Caenorhabditis elegans asp-1 (Aspartic protease 1) [G5EEI4]

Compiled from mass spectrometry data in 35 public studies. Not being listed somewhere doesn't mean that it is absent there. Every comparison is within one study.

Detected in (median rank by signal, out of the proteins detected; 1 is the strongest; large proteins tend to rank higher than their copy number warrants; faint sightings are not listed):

  larva [#20 of 3300 (1 study)]
  intestine [#31 of 2100 (1 study)]
  L4 larva [#66 of 3800 (2 studies, 35 to 96)]
  whole body [#140 of 4700 (11 studies, middle half 61 to 160)]
  whole animal [#160 of 4700 (4 studies, 61 to 420)]
  young adult [#170 of 3000 (4 studies, 140 to 730)]
  adult worm [#150 of 2100 (1 study)]
  whole organism [#260 of 4100 (6 studies, 160 to 2500)]
  whole worm [#160 of 1400 (1 study)]
  whole body (Caenorhabditis elegans with Salmonella enterica) [#78 of 320 (1 study)]
  gravid adult [#260 of 3400 (1 study)]
  gonad [#430 of 2500 (1 study)]
  dauer larva [#700 of 3100 (1 study)]

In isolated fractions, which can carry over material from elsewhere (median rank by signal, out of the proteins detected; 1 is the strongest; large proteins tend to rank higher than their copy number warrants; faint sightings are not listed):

  whole-animal lysate, soluble fraction [#150 of 4000 (1 study)]
  L4 larva, mitochondria [#210 of 5900 (1 study)]
  whole-animal lysate, insoluble fraction [#400 of 2700 (1 study)]
  whole animal, insoluble fraction [#710 of 3900 (1 study)]

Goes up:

  mobility class C vs mobility class A, in single whole aged Caenorhabditis elegans worms: 5.2× (n=10)
  mobility class C vs mobility class B, in single whole aged Caenorhabditis elegans worms: 4.7× (n=10)
  L3 larvae (exiting dauer) vs dauer larvae, in whole daf-2(e1370) mutant Caenorhabditis elegans larvae: 38× (n=3)
  daf-2(e1370) vs wild type, both at day 15 of adulthood, in whole adult C. elegans worms: 1.5× (n=4)
  tif-1A RNAi vs control RNAi at adult day 12, in whole adult Caenorhabditis elegans worms fed E. coli HT115: 3.2× (n=5)
  Pseudomonas aeruginosa PA14 infection vs E. coli OP50 in wild-type worms, in whole adult Caenorhabditis elegans wild-type N2 worms: 2.9× (n=5)
  Pseudomonas aeruginosa PA14 infection vs E. coli OP50 in npr-8 mutant worms, in whole adult Caenorhabditis elegans npr-8 mutant worms: 6.3× (n=5)
  D76N β2-microglobulin expression vs control strain, in whole day-5 adult Caenorhabditis elegans (smg-1 background strain PD8120) grown at 25°C: 2.3× (n=3)

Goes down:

  adult day 10 vs adult day 1, in single whole adult Caenorhabditis elegans worms: 9.5× (n=10)
  adult day 10 vs adult day 5, in single whole adult Caenorhabditis elegans worms: 7.2× (n=10)
  added Hsp16.2 vs no added chaperone, in insoluble fraction of lysate from non-synchronized hsp-17 deletion Caenorhabditis elegans heated at 37 °C: 1.6× (n=4)
  day 5 vs day 1 of adulthood, wild type, in whole adult C. elegans worms: 1.9× (n=4)
  day 15 vs day 1 of adulthood, wild type, in whole adult C. elegans worms: 3.6× (n=4)
  ncl-1 RNAi vs control RNAi at adult day 2, in whole adult Caenorhabditis elegans worms fed E. coli HT115: 1.9× (n=5)
  adult day 12 vs adult day 2, both control RNAi, in whole adult Caenorhabditis elegans worms fed E. coli HT115: 11× (n=5)
  200 µg/mL silica nanoparticles vs water mock control, in whole 4-day-old adult Caenorhabditis elegans EG1285 unc-47p::GFP GABAergic reporter worms: 3.2× (n=6)
  cisplatin (300 ug/ml, 6 h) vs untreated, in sek-1 mutants, in 1-day-old adult Caenorhabditis elegans sek-1 mutant worms: 1.7× (n=4)

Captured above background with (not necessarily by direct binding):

  SUTU-7::TurboID pull-down vs rab-3 promoter TurboID control pull-down, in streptavidin pull-downs from whole-worm lysates of Caenorhabditis elegans: 22× (n=3)
  ENDU-2::EGFP pull-down vs control pull-down, in anti-GFP immunoprecipitates from Caenorhabditis elegans animals: quantified only in ENDU-2 IP (n=2)

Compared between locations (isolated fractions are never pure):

  gonad vs intestine, single-worm tissue, in Caenorhabditis elegans: 18× lower (n=6)
  gonad vs intestine, tissue pooled from five worms, in Caenorhabditis elegans: 10× lower (n=4)
  gonad vs intestine, in Caenorhabditis elegans: 14× lower (n=3)